PC 22:0_20:4

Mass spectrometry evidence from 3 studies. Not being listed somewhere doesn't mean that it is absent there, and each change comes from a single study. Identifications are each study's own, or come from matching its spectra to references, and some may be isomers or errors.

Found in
* basal ganglia (Mus musculus) [2 studies]
* cerebellum (Mus musculus) [2 studies]
* cerebral cortex (Mus musculus) [2 studies]
* hippocampus (Mus musculus) [2 studies]
* hypothalamus (Mus musculus) [2 studies]
* medulla (Mus musculus) [2 studies]
* midbrain (Mus musculus) [2 studies]
* pons (Mus musculus) [2 studies]
* thalamus (Mus musculus) [2 studies]
* olfactory bulb (Mus musculus) [1 study]
* liver (Mus musculus) [1 study]

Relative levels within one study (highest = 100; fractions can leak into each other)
* Mus musculus: medulla 100, pons 86, thalamus 62, cerebellum 53, down to olfactory bulb 17

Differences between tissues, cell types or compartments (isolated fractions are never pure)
* brain regions of 92-week-old wild-type C57BL/6N mice; cerebellum vs cerebral cortex: 2.2× higher (n=16)